heat shock protein beta-6 (Hspb6) in Cavia porcellus

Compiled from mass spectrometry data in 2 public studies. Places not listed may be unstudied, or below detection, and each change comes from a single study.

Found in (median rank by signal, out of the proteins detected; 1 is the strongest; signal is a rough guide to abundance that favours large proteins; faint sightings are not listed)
- sclera | no. 4100 of 6100 (1 study)

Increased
- aortic constriction plus isoproterenol heart failure vs sham control — left ventricle free wall of guinea pig hearts — 1.4-fold (n=4)

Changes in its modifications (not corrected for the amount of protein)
- S16 phosphorylation (XP_003467263.1): aortic constriction plus isoproterenol heart failure vs sham control — left ventricle free wall of guinea pig hearts — 2.9-fold higher (n=4)
- S16 phosphorylation (XP_003467263.1): SB p38 inhibitor treatment vs no inhibitor, both in aortic constriction plus isoproterenol heart failure — left ventricle free wall of guinea pig hearts — 3.9-fold lower (n=4)
- T153 phosphorylation (XP_003467263.1): aortic constriction plus isoproterenol heart failure vs sham control — left ventricle free wall of guinea pig hearts — 1.8-fold higher (n=4)